Protein composition of 40S particles versus 50S subunits in Escherichia coli K-12 with cytoplasmic RNase E

In the rneΔMTS strain, RNase E lacks its membrane-targeting sequence and the RNA degradosome is cytoplasmic. The mutant accumulates particles near 40S that contain RNase E-cleaved 23S rRNA precursors. The protein content of this 40S fraction is compared with that of 50S large subunits from the same strain.

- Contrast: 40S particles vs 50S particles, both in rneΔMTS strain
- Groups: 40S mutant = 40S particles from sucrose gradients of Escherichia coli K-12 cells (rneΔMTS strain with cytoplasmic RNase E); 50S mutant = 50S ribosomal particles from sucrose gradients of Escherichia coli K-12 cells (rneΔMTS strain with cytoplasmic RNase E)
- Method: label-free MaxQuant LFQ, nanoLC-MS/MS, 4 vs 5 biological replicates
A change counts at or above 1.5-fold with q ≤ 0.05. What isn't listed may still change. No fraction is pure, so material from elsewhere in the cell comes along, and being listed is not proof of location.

Of 901 proteins compared, 17 were higher and 35 lower in “40S mutant” than in “50S mutant”.

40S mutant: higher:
- yibL (Uncharacterized protein YibL) — 7.9×, 4/4 agree
- rluB (Ribosomal large subunit pseudouridine synthase B) — 4.3×, 4/4 agree
- aidB (Putative acyl-CoA dehydrogenase AidB) — 4.1×, 4/4 agree
- rbfA (30S ribosome-binding factor) — 3.8×, 4/4 agree
- greB (Transcription elongation factor GreB) — 3.7×, 4/4 agree
- ybiW (Probable dehydratase YbiW) — 3.4×, 2/2 agree
- srmB (ATP-dependent RNA helicase SrmB) — 3.2×, 4/4 agree
- infC (Translation initiation factor IF-3) — 2.6×, 4/4 agree
- rsmC (Ribosomal RNA small subunit methyltransferase C) — 2.5×, 4/4 agree
- rluC (Ribosomal large subunit pseudouridine synthase C) — 2.4×, 4/4 agree
- rimM (Ribosome maturation factor RimM) — 2.2×, 4/4 agree
- tnaA (Tryptophanase) — 2.1×, 4/4 agree
- rnr (Ribonuclease R) — 2.1×, 4/4 agree
- gadB (Glutamate decarboxylase beta) — 2×, 4/4 agree
- iscS (Cysteine desulfurase IscS) — 2×, 4/4 agree

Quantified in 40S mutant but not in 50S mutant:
- ptsH (Phosphocarrier protein HPr) — 4/4 replicates
- aldB (Aldehyde dehydrogenase B) — 4/4 replicates

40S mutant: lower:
- rplP (Large ribosomal subunit protein uL16) — 25×, 4/4 agree
- rplN (Large ribosomal subunit protein uL14) — 17×, 4/4 agree
- rpmB (Large ribosomal subunit protein bL28) — 15×, 4/4 agree
- rpmF (Large ribosomal subunit protein bL32) — 11×, 4/4 agree
- rplS (Large ribosomal subunit protein bL19) — 10×, 4/4 agree
- rplQ (Large ribosomal subunit protein bL17) — 9.8×, 4/4 agree
- rplB (Large ribosomal subunit protein uL2) — 9.3×, 4/4 agree
- narY (Respiratory nitrate reductase 2 beta chain) — 8.4×, 4/4 agree
- rsfS (Ribosomal silencing factor RsfS) — 8.3×, 4/4 agree
- obgE (GTPase ObgE/CgtA) — 8.2×, 4/4 agree
- darP (Dual-action ribosomal maturation protein DarP) — 7.7×, 4/4 agree
- rplI (Large ribosomal subunit protein bL9) — 5.5×, 4/4 agree
- rpmG (Large ribosomal subunit protein bL33) — 5.5×, 4/4 agree
- rpmA (Large ribosomal subunit protein bL27) — 5.4×, 4/4 agree
- dcp (Dipeptidyl carboxypeptidase) — 5.2×, 3/3 agree
- rplL (Large ribosomal subunit protein bL12) — 4.2×, 4/4 agree
- cpxR (Transcriptional regulatory protein CpxR) — 4×, 3/3 agree
- rpmD (Large ribosomal subunit protein uL30) — 4×, 4/4 agree
- rplY (Large ribosomal subunit protein bL25) — 3.9×, 4/4 agree
- rplJ (Large ribosomal subunit protein uL10) — 3.7×, 4/4 agree
- truB (tRNA pseudouridine synthase B) — 3.4×, 4/4 agree
- rplF (Large ribosomal subunit protein uL6) — 3.1×, 4/4 agree
- fimC (Chaperone protein FimC) — 3×, 3/3 agree
- hflK (Modulator of FtsH protease HflK) — 2.8×, 4/4 agree
- rpsU (Small ribosomal subunit protein bS21) — 2.7×, 4/4 agree
- rplV (Large ribosomal subunit protein uL22) — 2.7×, 4/4 agree
- rplO (Large ribosomal subunit protein uL15) — 2.6×, 4/4 agree
- ftsH (ATP-dependent zinc metalloprotease FtsH) — 2.4×, 4/4 agree
- rplM (Large ribosomal subunit protein uL13) — 2.3×, 4/4 agree
- rplK (Large ribosomal subunit protein uL11) — 2.2×, 4/4 agree
- sdaC (Serine transporter SdaC) — 2.1×, 4/4 agree
- hflC (Modulator of FtsH protease HflC) — 2×, 4/4 agree
- rplD (Large ribosomal subunit protein uL4) — 2×, 4/4 agree
- rplU (Large ribosomal subunit protein bL21) — 1.9×, 4/4 agree
- rplE (Large ribosomal subunit protein uL5) — 1.8×, 4/4 agree

Many large-subunit ribosomal proteins are depleted in the 40S particles, most strongly uL16, uL14, bL28, bL32 and bL19, together with late 50S factors ObgE, RsfS and DarP. Large-subunit assembly enzymes such as the helicase SrmB and the pseudouridine synthases RluB and RluC are enriched. Small-subunit factors such as RbfA, RimM and IF-3 are also higher, which may partly reflect overlap with the nearby 30S region of the gradient. The study describes three biological replicates per strain, so the four 40S and five 50S samples include repeat measurements of the same cultures.